Polar anionic metabolites in cecal contents of control C57BL/6 mice (CE-MS, negative mode)

Cecal contents from untreated C57BL/6 mice under specific pathogen-free conditions were freeze-dried and extracted with methanol, chloroform and water. Anionic polar metabolites were measured by capillary electrophoresis mass spectrometry in negative ion mode. This mode captures organic acids such as short-chain fatty acids and bile acids, many of which are made or modified by gut bacteria.

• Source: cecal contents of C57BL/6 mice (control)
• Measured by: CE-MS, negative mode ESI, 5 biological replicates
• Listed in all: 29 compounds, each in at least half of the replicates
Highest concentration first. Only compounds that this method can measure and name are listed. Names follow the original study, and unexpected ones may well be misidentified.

• Lactic acid
• threo-3-Methylaspartic acid or Glutamic acid
• Butyric acid
• Cholic acid
• Propionic acid
• Glycolic acid
• 4-Hydroxyphenylacetic acid
• Deoxycholic acid
• Isethionic acid
• Threonic acid
• Taurocholic acid
• Succinic acid
• Valeric acid
• NAD+
• 3-(4-Hydroxyphenyl)propionic acid; detected in 3 of 5
• Isovaleric acid; detected in 3 of 5
• N-Acetylglutamic acid
• 3-Hydroxybutyric acid; detected in 3 of 5
• N-Acetylneuraminic acid; detected in 4 of 5
• S-Sulfocysteine
• Malic acid
• N-Acetylaspartic acid
• Pantothenic acid
• 5-Oxoproline
• Uric acid; detected in 3 of 5
• 2-Hydroxyglutaric acid; detected in 4 of 5
• Azelaic acid
• dTMP; detected in 4 of 5
• Citric acid; detected in 3 of 5

Lactate, butyrate and propionate rank near the top; these are major products of bacterial carbohydrate fermentation in the cecum. The primary bile acid cholic acid and its bacterial product deoxycholic acid are also prominent.